procollagen-lysine 5-dioxygenase (PLOD3), Sus scrofa [I3LA84]

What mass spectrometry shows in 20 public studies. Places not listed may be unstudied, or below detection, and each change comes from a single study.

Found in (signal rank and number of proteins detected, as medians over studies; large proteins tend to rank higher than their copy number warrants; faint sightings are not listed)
- anterior pituitary cells — rank 260 of 6400 (1 study)
- pituitary gland — rank 620 of 6400 (1 study)
- granulosa cells — rank 640 of 3700 (2 studies, 190 to 1100)
- IPEC-J2 cells — rank 480 of 2000 (1 study)
- endometrium — rank 780 of 5100 (1 study)
- IPEC-J2 cells (Sus scrofa with Salmonella enterica) — rank 520 of 2100 (1 study)
- lung upper lobe — rank 750 of 2900 (1 study)
- lung lower lobe — rank 790 of 3200 (1 study)
- pancreatic ductal organoids — rank 1800 of 8300 (1 study)
- lung — rank 2200 of 6100 (1 study)
- liver — rank 2200 of 5600 (1 study)
- left ventricle — rank 2200 of 5000 (1 study)
- lung — rank 2100 of 4600 (1 study)
- right ventricle — rank 2200 of 5000 (1 study)
- airway leukocytes — rank 1600 of 2400 (1 study)
- left atrium — rank 2400 of 5200 (1 study)
- cecum — rank 2200 of 3500 (1 study)
- right atrium — rank 2800 of 5200 (1 study)
- proximal colon — rank 2400 of 3500 (1 study)
- longissimus dorsi muscle — rank 3100 of 5100 (1 study)
- pancreas — rank 3600 of 6500 (2 studies, 2800 to 4400)

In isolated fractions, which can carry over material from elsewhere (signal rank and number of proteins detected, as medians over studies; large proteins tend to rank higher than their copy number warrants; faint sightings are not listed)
- kidney, cytosol — rank 51 of 1600 (1 study)
- liver, microsomes — rank 140 of 1800 (1 study)
- liver, cytosol — rank 230 of 1300 (1 study)

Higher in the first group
- blood plasma of female Yorkshire pigs depleted of abundant proteins, 36 h into the experiment | abdominal sepsis with early APRV vs sham laparotomy | 2.4x (n=4)
- skeletal muscle (tibialis cranialis) of 3.5-month-old pigs | Duchenne muscular dystrophy model (DMD exon 52 deletion) vs wild type | 2.3x (n=3)

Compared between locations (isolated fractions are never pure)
- gastrointestinal mucus of adult pig | jejunum vs proximal colon | 1.4x lower (n=3)